## Canis lupus SELENBP1, Selenium binding protein 1

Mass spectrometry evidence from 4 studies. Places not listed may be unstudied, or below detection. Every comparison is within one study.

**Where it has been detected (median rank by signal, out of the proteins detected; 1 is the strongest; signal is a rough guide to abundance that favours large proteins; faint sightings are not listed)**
- mammary tumor — no. 160 of 2000 (1 study)
- MDCK cells (Canis lupus familiaris with Influenza A virus) — no. 930 of 1300 (1 study)

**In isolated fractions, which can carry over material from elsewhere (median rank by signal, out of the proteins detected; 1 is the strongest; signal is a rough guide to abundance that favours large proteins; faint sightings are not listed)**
- cecum, mucus — no. 26 of 2700 (1 study)
- distal colon, mucus — no. 43 of 3600 (1 study)
- proximal colon, mucus — no. 48 of 3200 (1 study)
- duodenum, mucus — no. 67 of 3300 (1 study)
- ileum, mucus — no. 95 of 3100 (1 study)
- jejunum, mucus — no. 160 of 3500 (1 study)

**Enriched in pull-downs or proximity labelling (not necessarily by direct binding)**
- streptavidin pull-downs of APEX2 proximity-labelled proteins from MDCK-II cells; Pals1-APEX2-EGFP with H2O2 (0 min) vs no-peroxide control: 9.2x (n=3)
- streptavidin pull-downs of APEX2 proximity-labelled proteins from MDCK-II cells; Pals1-APEX2-EGFP (0 min) vs NES-APEX2 control: 2.2x (n=4)